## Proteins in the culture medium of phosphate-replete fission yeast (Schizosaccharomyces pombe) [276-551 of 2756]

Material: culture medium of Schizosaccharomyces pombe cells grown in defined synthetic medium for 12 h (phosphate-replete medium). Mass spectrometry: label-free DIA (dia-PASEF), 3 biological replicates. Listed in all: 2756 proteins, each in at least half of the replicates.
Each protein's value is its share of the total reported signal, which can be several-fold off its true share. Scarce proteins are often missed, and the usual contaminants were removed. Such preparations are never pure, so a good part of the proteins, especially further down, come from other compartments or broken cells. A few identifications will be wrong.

rank	gene_name	accession	name	amount (ppm)	annotated_in
276	SPAC10F6.08c	O42648	HMG box-containing protein C10F6.08c	340	nucleus
277	nxt3	O94260	Putative G3BP-like protein	330	
278	mac1	Q10268	Membrane-anchored protein 1	330	cell membrane and cell tip
279	snz1	O14027	Probable pyridoxal 5'-phosphate synthase subunit PDX1	330	
280	lys12	O14104	Homoisocitrate dehydrogenase	320	cytoplasm
281	aif1	Q10499	Apoptosis-inducing factor 1	320	mitochondrion and nucleus
282	pan1	Q10172	Actin cytoskeleton-regulatory complex protein pan1	320	cell membrane and endosome membrane
283	pyr1	Q9UUE1	Pyruvate carboxylase	320	cytoplasm
284	rpl44	O14069	Large ribosomal subunit protein eL28	320	cytoplasm
285	SPBC4B4.04	O74965	Eukaryotic translation initiation factor 2A	310	cytoplasm
286	SPBC16H5.08c	O42943	Uncharacterized ABC transporter ATP-binding protein C16H5.08c	300	cytoplasm
287	rpp103	Q9UU78	Large ribosomal subunit protein P1C	300	cytoplasm
288	ypt3	P17610	GTP-binding protein ypt3	300	cell membrane and endosome membrane
289	mug64	Q10253	Meiotically up-regulated gene 64 protein	300	cytoplasm
290	SPAC31G5.05c	O14105	Ribulose-phosphate 3-epimerase	300	
291	mrpl12	Q9USJ9	Large ribosomal subunit protein bL12m	300	mitochondrion
292	leu2	O14289	3-isopropylmalate dehydratase	290	
293	SPBC4.06	Q9USS6	Probable acid phosphatase SPBC4.06	290	mitochondrion
294	ssd2	Q9UTM8	Succinate-semialdehyde dehydrogenase [NADP(+)] 2	290	cytoplasm
295	SPAC521.03	Q9P7B4	NADP-dependent 3-hydroxy acid dehydrogenase	290	cytoplasm and nucleus
296	SPBC12C2.07c	Q09741	Spermidine synthase	290	
297	pal1	Q9UU83	Protein pal1	290	cell membrane
298	qcr6	O42932	Cytochrome b-c1 complex subunit 6	290	mitochondrion
299	SPCC16A11.15c	Q9USM2	Uncharacterized protein C16A11.15c	290	
300	ado1	P78825	Adenosine kinase	290	
301	alp11	Q10235	Cell polarity protein alp11	290	cytoplasm and cytoskeleton
302	gcv3	Q9HDV9	Putative glycine cleavage system H protein, mitochondrial	290	mitochondrion
303	msc1	Q9UT79	Multicopy suppressor of chk1 protein 1	290	nucleus
304	SPCC1281.06c	O94523	Probable acyl-CoA desaturase	280	membrane
305	ppp1	O60164	Pescadillo homolog	280	nucleus and nucleoplasm
306	ndk1	P49740	Nucleoside diphosphate kinase	280	
307	tom22	O13813	Mitochondrial import receptor subunit tom22	280	mitochondrion
308	hom6	O94671	Homoserine dehydrogenase	280	
309	hom3	O60163	Aspartokinase	280	
310	cdc4	Q09196	Myosin regulatory light chain cdc4	280	cytoplasm
311	obp1	O94512	Oxysterol-binding protein-like protein 1	280	endoplasmic reticulum
312	rps21	P05764	Small ribosomal subunit protein eS21	270	cytoplasm and nucleus
313	mts2	P36612	26S proteasome regulatory subunit 4 homolog	270	cytoplasm and nucleus
314	cpy1	O13849	Carboxypeptidase Y	270	vacuole
315	arg11	P31318	Protein arg11, mitochondrial	270	mitochondrion
316	SPAC589.06c	Q9HDZ8	Uncharacterized protein C589.06c	270	endoplasmic reticulum
317	mep33	Q9USV4	mRNA export protein 33	270	cytoplasm
318	ura1	Q09794	Multifunctional protein ura1	270	
319	aro4	Q9UT09	Phospho-2-dehydro-3-deoxyheptonate aldolase, tyrosine-inhibited	270	cytoplasm and nucleus
320	pht1	P48003	Histone H2A.Z	270	nucleus and chromosome
321	SPCC23B6.04c	Q9UU99	CRAL-TRIO domain-containing protein C23B6.04c	270	cell membrane
322	SPAC17A5.13	O13774	GTP cyclohydrolase 1	270	
323	sdo1	O14179	Ribosome maturation protein sdo1	270	cytoplasm and nucleus
324	urg1	Q9US41	Uracil-regulated protein 1	270	cytoplasm and nucleus
325	rpp201	P08094	Large ribosomal subunit protein P2A	260	cytoplasm
326	SPCC1223.14	O74413	Chorismate synthase	260	
327	tif1	P47943	ATP-dependent RNA helicase eIF4A	260	cytoplasm
328	wis2	Q11004	40 kDa peptidyl-prolyl cis-trans isomerase	260	cytoplasm
329	gln1	Q09179	Glutamine synthetase	260	cytoplasm
330	chr4	O94614	Chitin synthase regulatory factor 4	260	cytoplasm
331	pgr1	P78965	Glutathione reductase	250	cytoplasm and mitochondrion
332	pzh1	P78968	Serine/threonine-protein phosphatase PP-Z	250	cytoplasm
333	hem13	Q9UTE2	Probable oxygen-dependent coproporphyrinogen-III oxidase	250	cytoplasm
334	mug190	Q9USG8	Meiotically up-regulated gene 190 protein	250	cytoplasm and endoplasmic reticulum
335	prl65	G2TRL4	Putative primary metabolism protein prl65	250	
336	vas2	O75005	Valine--tRNA ligase	250	cytoplasm
337	rpl22	Q09668	Large ribosomal subunit protein eL22	250	cytoplasm and nucleus
338	fib1	P35551	rRNA 2'-O-methyltransferase fibrillarin	250	nucleus and nucleolus
339	cox5	O74988	Cytochrome c oxidase polypeptide 5, mitochondrial	250	mitochondrion
340	tom5	G2TRP7	Mitochondrial import receptor subunit tom5	240	mitochondrion
341	plr1	O14295	Pyridoxal reductase	240	cytoplasm
342	SPAC1B3.20	Q9Y7I1	Uncharacterized protein C1B3.20	240	
343	mge1	O43047	GrpE protein homolog, mitochondrial	240	mitochondrion
344	erv2	Q9Y806	FAD-linked sulfhydryl oxidase erv2	240	endoplasmic reticulum and cytoplasm
345	tys1	O14055	Tyrosine--tRNA ligase, cytoplasmic	240	cytoplasm
346	cdc15	Q09822	Cell division control protein 15	240	cytoplasm and cytoskeleton
347	argx	P50514	Probable argininosuccinate lyase	240	
348	cct5	Q9UTM4	T-complex protein 1 subunit epsilon	240	cytoplasm
349	met14	Q9P7G9	Adenylyl-sulfate kinase	240	cytoplasm and nucleus
350	nat1	O74985	N-terminal acetyltransferase A complex subunit nat1	240	cytoplasm
351	grx4	O74790	Monothiol glutaredoxin-4	230	cytoplasm and nucleus
352	SPAC17C9.11c	Q10483	Uncharacterized protein C17C9.11c	230	
353	SPAC1F5.02	Q10057	Putative protein disulfide-isomerase C1F5.02	230	endoplasmic reticulum
354	rrp36	Q9P6P2	rRNA biogenesis protein rrp36	230	nucleus and nucleolus
355	arg12	O94354	Argininosuccinate synthase	230	cytoplasm
356	rpl35	O74904	Large ribosomal subunit protein uL29	230	cytoplasm and nucleus
357	SPAC9E9.15	O14297	Uncharacterized protein C9E9.15	230	cytoplasm and nucleus
358	spo15	Q10411	Sporulation-specific protein 15	230	cytoplasm and cytoskeleton
359	sdc1	O74861	Set1 complex component sdc1	230	nucleus
360	SPAPB1A10.13	Q9HDX7	Uncharacterized protein PB1A10.13	220	cytoplasm
361	pfl3	Q874R4	Putative cell agglutination protein pfl3	220	cell surface
362	ypt1	P11620	GTP-binding protein ypt1	220	endoplasmic reticulum and Golgi
363	swc5	O74897	SWR1-complex protein 5	220	nucleus
364	eca39	O14370	Branched-chain-amino-acid aminotransferase, mitochondrial	220	mitochondrion and nucleus
365	SPAC13C5.01c	Q09682	Probable proteasome subunit alpha type-3	220	cytoplasm and nucleus
366	ubp2	Q9P3U0	Probable ubiquitin carboxyl-terminal hydrolase 2	220	
367	pvg3	Q9USX0	Beta-1,3-galactosyltransferase pvg3	220	endoplasmic reticulum and Golgi
368	SPBC21H7.06c	O60175	Protein OPI10 homolog	220	cytoplasm and nucleus
369	tom20	O14225	Mitochondrial import receptor subunit tom20	220	mitochondrion
370	lap2	O94544	Leucine aminopeptidase 2	220	cytoplasm and nucleus
371	kin1	P22987	Protein kinase kin1	220	cytoplasm
372	rpp202	P17478	Large ribosomal subunit protein P2B	220	cytoplasm
373	frs2	O42870	Phenylalanine--tRNA ligase alpha subunit	220	cytoplasm
374	sec31	O13637	Protein transport protein sec31	220	cytoplasmic vesicle and copii-coated vesicle membrane
375	ctr4	O94722	Copper transport protein ctr4	220	membrane
376	rpt1	O42931	26S proteasome regulatory subunit 7 homolog	210	cytoplasm and nucleus
377	psy1	Q9USH7	Syntaxin-like protein psy1	210	cell membrane and prospore membrane
378	ssp2	O74536	SNF1-like protein kinase ssp2	210	cytoplasm and nucleus
379	SPBC9B6.11c	Q9Y7M8	Probable RNA exonuclease C9B6.11c	210	cytoplasm and nucleus
380	exo84	O14226	Exocyst complex component exo84	210	cytoplasmic vesicle and secretory vesicle
381	SPAPB24D3.06c	Q9C0Y8	UPF0613 protein PB24D3.06c	210	cytoplasm and nucleus
382	get3	Q9P7F8	ATPase get3	210	cytoplasm and endoplasmic reticulum
383	SPBC800.10c	Q9HGL2	Uncharacterized calcium-binding protein C800.10c	210	cytoplasm and cytoskeleton
384	pob1	O74653	Protein pob1	210	cytoplasm and membrane
385	ptr2	Q9P380	Probable peptide transporter ptr2	210	membrane
386	SPCC23B6.01c	Q9UUA1	Oxysterol-binding protein homolog C23B6.01c	210	cytoplasm and nucleus
387	SPAC9E9.09c	O14293	Putative aldehyde dehydrogenase-like protein C9E9.09c	210	
388	vgl1	O59810	Vigilin 1	210	endoplasmic reticulum and cytoplasm
389	SPCC191.02c	P78773	Probable acetyl-coenzyme A synthetase	200	
390	tif32	O74760	Eukaryotic translation initiation factor 3 subunit A	200	cytoplasm
391	cct1	O94501	T-complex protein 1 subunit alpha	200	cytoplasm
392	atp1	P24487	ATP synthase subunit alpha, mitochondrial	200	mitochondrion
393	SPBC713.09	Q9C1W6	Uncharacterized protein C713.09	200	cytoplasm
394	grs1	Q10179	Putative glycine--tRNA ligase	200	cytoplasm
395	acp2	Q9HGP5	F-actin-capping protein subunit beta	200	cytoplasm and cytoskeleton
396	SPCC1450.10c	Q9Y7N7	Cytosolic Fe-S cluster assembly factor NAR1 homolog	200	cytoplasm and nucleus
397	SPBC3B8.09	Q1MTS0	Uncharacterized protein C3B8.09	200	nucleus and nucleolus
398	ape1	Q9USX1	Aminopeptidase 1	200	
399	ght5	P78831	High-affinity glucose transporter ght5	200	membrane
400	rho1	Q09914	GTP-binding protein rho1	200	cell membrane
401	rpl401	Q9P784	Large ribosomal subunit protein uL4B	200	cytoplasm
402	SPBC32F12.10	O74374	Phosphoglucomutase	200	cytoplasm and nucleus
403	SPAC32A11.02c	Q10327	Putative cell signaling protein	190	
404	ade8	O60105	Adenylosuccinate lyase	190	
405	ntf2	Q10100	Nuclear transport factor 2	190	cytoplasm
406	tim44	O60084	Mitochondrial import inner membrane translocase subunit tim44	190	mitochondrion
407	cut6	P78820	Acetyl-CoA carboxylase	190	cytoplasm
408	rpa34	Q9USZ4	DNA-directed RNA polymerase I subunit rpa34	190	nucleus and nucleolus
409	suc1	P08463	Cyclin-dependent kinases regulatory subunit	190	
410	ptf1	Q9P6N2	Pdp3-interacting factor 1	190	cytoplasm and nucleus
411	ptc3	Q09173	Protein phosphatase 2C homolog 3	190	cytoplasm and nucleus
412	SPCC584.01c	Q09878	Probable sulfite reductase [NADPH] flavoprotein component	190	
413	ubx3	Q9UT81	UBX domain-containing protein 3	190	
414	cip1	O42923	RNA-binding post-transcriptional regulator cip1	190	cytoplasm
415	fmo1	Q9HFE4	Thiol-specific monooxygenase	190	
416	hts1	O43011	Histidine--tRNA ligase, mitochondrial	190	mitochondrion and cytoplasm
417	his1	P40373	ATP phosphoribosyltransferase	180	cytoplasm
418	vps33	Q9P7V6	Vacuolar protein sorting-associated protein 33	180	
419	nip1	O14164	Eukaryotic translation initiation factor 3 subunit C	180	cytoplasm
420	cox17	Q9P7Z7	Cytochrome c oxidase copper chaperone	180	mitochondrion
421	SPBC13G1.02	O60064	Probable mannose-1-phosphate guanyltransferase	180	cytoplasm and nucleus
422	yos9	Q9UTC8	Protein OS-9 homolog	180	endoplasmic reticulum
423	ath1	Q9USW1	Ataxin-2 homolog	180	cytoplasm
424	ucp8	O94685	UBA domain-containing protein 8	180	
425	rps1701	O42984	Small ribosomal subunit protein eS17A	180	cytoplasm
426	slf1	Q9UT50	Skb1 localization factor 1	180	cell membrane
427	nup124	Q09904	Nucleoporin nup124	180	nucleus and nuclear pore complex
428	SPAC5H10.03	Q09676	Probable phosphatase SPAC5H10.03	180	
429	SPCC306.02c	Q9UUN5	PRA1-like protein	180	membrane
430	SPAC15E1.04	Q9UTI7	Probable thymidylate synthase	180	cytoplasm
431	cda1	O13842	Putative polysaccharide deacetylase	180	prospore
432	SPAC3A12.13c	P87128	Probable eukaryotic translation initiation factor 3 subunit J	180	cytoplasm
433	SPAC56F8.03	Q10251	Eukaryotic translation initiation factor 5B	180	cytoplasm
434	rps1601/rps1602	P0CT64	Small ribosomal subunit protein uS9A	180	cytoplasm
435	ada1	P50998	AMP deaminase	180	cytoplasm
436	SPBC19F8.03c	O60167	ENTH domain-containing protein C19F8.03c	180	cytoplasm
437	SPCC1739.01	O74463	Uncharacterized protein C1739.01	180	
438	rpl3401/rpl3402	O42846	Large ribosomal subunit protein eL34A	170	cytoplasm
439	SPAC25G10.08	Q10425	Eukaryotic translation initiation factor 3 subunit B	170	cytoplasm
440	arf1	P36579	ADP-ribosylation factor 1	170	Golgi
441	rpl2701	O14388	Large ribosomal subunit protein eL27A	170	cytoplasm and nucleus
442	dnt1	O74354	Nucleolar protein dnt1	170	cytoplasm and nucleus
443	bag102	O59739	BAG family molecular chaperone regulator 1B	170	
444	SPBP35G2.14	Q9P789	Pumilio domain-containing protein P35G2.14	170	cytoplasm
445	frs1	O42849	Phenylalanine--tRNA ligase beta subunit	170	cytoplasm and nucleus
446	scs22	Q10484	Vesicle-associated membrane protein-associated protein scs22	170	endoplasmic reticulum
447	spm2	O74983	Ubiquitin-conjugating enzyme spm2	170	
448	spt5	O13936	Transcription elongation factor spt5	170	nucleus
449	are2	Q9UU82	Probable sterol O-acyltransferase 2	170	endoplasmic reticulum
450	sou1	Q9Y6Z9	Sorbose reductase sou1	170	
451	gmf1	O13808	Actin-depolymerizing factor gmf1	170	cytoplasm and nucleus
452	fps1	O14230	Farnesyl pyrophosphate synthase	170	cytoplasm and nucleus
453	hcs1	P54874	Hydroxymethylglutaryl-CoA synthase	170	
454	wis1	P33886	Protein kinase wis1	170	
455	SPAC57A7.06	P87137	Uncharacterized protein C57A7.06	170	nucleus and nucleolus
456	nda3	P05219	Tubulin beta chain	170	cytoplasm and cytoskeleton
457	scw1	O74452	Cell wall integrity protein scw1	170	cytoplasm
458	rpt3	O74894	26S proteasome regulatory subunit 6B homolog	170	cytoplasm and nucleus
459	fas1	Q9UUG0	Fatty acid synthase subunit beta	170	
460	uge1	Q9Y7X5	UDP-glucose 4-epimerase uge1	170	
461	coq11	O74482	Ubiquinone biosynthesis protein coq11, mitochondrial	170	mitochondrion
462	wrs1	Q09692	Tryptophan--tRNA ligase, cytoplasmic	170	cytoplasm
463	edc3	O94752	Enhancer of mRNA-decapping protein 3	170	cytoplasm and p-body
464	app1	Q9P7E8	Protein app1	170	
465	cit1	Q10306	Probable citrate synthase, mitochondrial	160	mitochondrion
466	SPBC13G1.09	O60071	Uncharacterized protein C13G1.09	160	
467	nsp1	Q10168	Nucleoporin nsp1	160	nucleus and nuclear pore complex
468	rpl1802	Q8TFH1	Large ribosomal subunit protein eL18B	160	cytoplasm
469	ykt6	O60073	Synaptobrevin homolog ykt6	160	cell membrane
470	plb2	Q9UTH5	Probable lysophospholipase 2	160	secreted
471	urg3	Q9US42	Protein urg3	160	
472	cct7	P87153	Probable T-complex protein 1 subunit eta	160	cytoplasm
473	thrc	Q42598	Threonine synthase	160	
474	SPBC13E7.08c	Q9P6R2	Uncharacterized protein C13E7.08c	160	nucleus
475	SPAC23C4.09c	O13929	Uncharacterized protein C23C4.09c	160	
476	alm1	Q9UTK5	Nucleoporin alm1	160	nucleus and nuclear pore complex
477	dbp3	Q10202	ATP-dependent RNA helicase dbp3	160	nucleus and nucleolus
478	glt1	Q9C102	Glutamate synthase [NADH]	160	cytoplasm
479	SPAC29E6.06c	Q09860	Probable cysteine--tRNA ligase	160	
480	SPBPB7E8.02	Q9C0V4	Uncharacterized protein PB7E8.02	160	
481	sir1	Q1K9C2	Sulfite reductase [NADPH] subunit beta	160	cytoplasm
482	SPCC4B3.03c	Q9USJ3	Uncharacterized protein C4B3.03c	160	membrane
483	sla1	O13736	Actin cytoskeleton-regulatory complex protein sla1	160	cell membrane and endosome membrane
484	ape4	O36014	Aspartyl aminopeptidase 1	160	cytoplasm and vacuole
485	rpb6	P36595	DNA-directed RNA polymerases I, II, and III subunit RPABC2	160	nucleus
486	seb1	Q9UTE3	Rpb7-binding protein seb1	150	nucleus
487	rpl302/rpl301	P36584	Large ribosomal subunit protein uL3B	150	cytoplasm
488	cdc37	O94740	Hsp90 co-chaperone Cdc37	150	nucleus and cytoplasm
489	hsp60	Q09864	Heat shock protein 60, mitochondrial	150	mitochondrion
490	SPAC3G9.05	O42869	Uncharacterized protein C3G9.05	150	barrier septum and cell tip
491	SPBC56F2.08c	O60059	Pumilio domain-containing protein C56F2.08c	150	cytoplasm
492	SPAC11D3.02c	Q10081	UPF0039 protein C11D3.02c	150	
493	cho2	O74787	Phosphatidylethanolamine N-methyltransferase	150	endoplasmic reticulum
494	pre3	O43063	Probable proteasome subunit beta type-1	150	cytoplasm and nucleus
495	SPAC3A11.13	O14450	Probable prefoldin subunit 6	150	
496	vps1	Q9URZ5	Vacuolar protein sorting-associated protein 1	150	
497	rho3	O13928	GTP-binding protein rho3	150	cell membrane
498	rpp102	P17477	Large ribosomal subunit protein P1B	150	cytoplasm
499	gua2	Q9P772	GMP synthase [glutamine-hydrolyzing]	150	cytoplasm and cytosol
500	SPAC9E9.04	O14290	Uncharacterized protein C9E9.04	150	membrane
501	rpn2	O74762	26S proteasome regulatory subunit rpn2	150	
502	sap1	P40847	Switch-activating protein 1	150	nucleus
503	end4	Q9P6L5	Endocytosis protein end4	150	cytoplasm and cytoskeleton
504	SPBC365.11	Q9Y7X7	GRIP and coiled-coil domain-containing protein C365.11	150	cytoplasm
505	SPCC965.13	O59833	Uncharacterized transporter C965.13	150	endoplasmic reticulum and Golgi
506	ofd1	Q11120	Prolyl 3,4-dihydroxylase ofd1	150	cytoplasm and nucleus
507	ent1	O74423	Epsin-1	150	cytoplasm and membrane
508	pre6	Q10329	Probable proteasome subunit alpha type-4	150	cytoplasm and nucleus
509	ilv1	P36620	Acetolactate synthase, mitochondrial	150	mitochondrion
510	SPCC1827.02c	O74975	Probable choline-phosphate cytidylyltransferase	140	nucleus
511	kgd2	O94681	Probable dihydrolipoyllysine-residue succinyltransferase component of 2-oxoglutarate dehydrogenase complex, mitochondrial	140	mitochondrion
512	rpl801/rpl802/rpl803	P0CT70	Large ribosomal subunit protein uL2A	140	cytoplasm
513	trp3	O94582	Probable anthranilate synthase component 1	140	
514	SPAC24H6.13	Q09766	Uncharacterized membrane protein C24H6.13	140	Golgi
515	SPCC16C4.10	O74455	Probable 6-phosphogluconolactonase	140	
516	nrs1	O94567	Probable asparagine--tRNA ligase, cytoplasmic	140	cytoplasm
517	uap56	O13792	ATP-dependent RNA helicase uap56	140	nucleus
518	csx1	O13759	RNA-binding post-transcriptional regulator csx1	140	cytoplasm
519	nop58	Q9P7S7	Nucleolar protein 58	140	nucleus and nucleolus
520	mrs1	O74781	Probable arginine--tRNA ligase, cytoplasmic	140	cytoplasm
521	dhp1	P40848	5'-3' exoribonuclease 2	140	nucleus
522	SPBC2D10.11c	P78920	Putative nucleosome assembly protein C2D10.11C	140	nucleus
523	arg1	O74548	Probable acetylornithine aminotransferase, mitochondrial	140	mitochondrion
524	tol1	O94505	3'(2'),5'-bisphosphate nucleotidase	140	
525	gon7	A6X972	EKC/KEOPS complex subunit gon7	140	nucleus and chromosome
526	SPBC660.15	O94432	Uncharacterized RNA-binding protein C660.15	140	nucleus
527	SPCC24B10.18	Q9P7I8	UPF0390 protein C24B10.18	140	
528	gst2	O59827	Glutathione S-transferase 2	140	
529	bip1	P36604	Endoplasmic reticulum chaperone BiP	140	endoplasmic reticulum
530	rps902	O59675	Small ribosomal subunit protein uS4B	140	cytoplasm
531	rps5	O14277	Small ribosomal subunit protein uS7A	140	cytoplasm and nucleus
532	mug33	O74472	Meiotically up-regulated gene 33 protein	140	cytoplasm
533	ade4	P41390	Amidophosphoribosyltransferase	140	
534	idi1	Q10132	Isopentenyl-diphosphate delta-isomerase	140	cytoplasm and nucleus
535	sle1	O13858	Eisosome protein sle1	140	cytoplasm and cell cortex
536	aat2	O42652	Aspartate aminotransferase, cytoplasmic	140	cytoplasm
537	SPBC1271.04c	O94337	Probable deoxyhypusine synthase	140	
538	SPAC22A12.16	O13907	Probable ATP-citrate synthase subunit 2	140	cytoplasm and nucleus
539	atp15	P87316	Putative ATP synthase subunit epsilon, mitochondrial	140	mitochondrion
540	svp26	Q1MTR8	Protein svp26	140	Golgi
541	mcs4	P87323	Response regulator mcs4	140	cytoplasm
542	rps1702	Q9P7J6	Small ribosomal subunit protein eS17B	140	cytoplasm
543	SPAPJ696.02	Q9URW6	SH3 domain-containing protein PJ696.02	140	
544	SPAC17A5.10	O13772	Proline/serine-rich protein C17A5.10	140	cytoplasm
545	ssa1	Q10265	Probable heat shock protein ssa1	140	cytoplasm
546	SPBC839.16	Q8WZJ7	C-1-tetrahydrofolate synthase, cytoplasmic	140	cytoplasm
547	aph1	P49776	Bis(5'-nucleosyl)-tetraphosphatase [asymmetrical]	140	
548	SPBC25H2.16c	P87157	Probable ADP-ribosylation factor-binding protein C25H2.16c	140	Golgi
549	erg11	Q09736	Lanosterol 14-alpha demethylase erg11	140	endoplasmic reticulum and membrane
550	gpd3	O43026	Glyceraldehyde-3-phosphate dehydrogenase 2	140	cytoplasm
551	SPAC1093.02	Q9UTQ1	Probable pyridoxamine 5'-phosphate oxidase	140	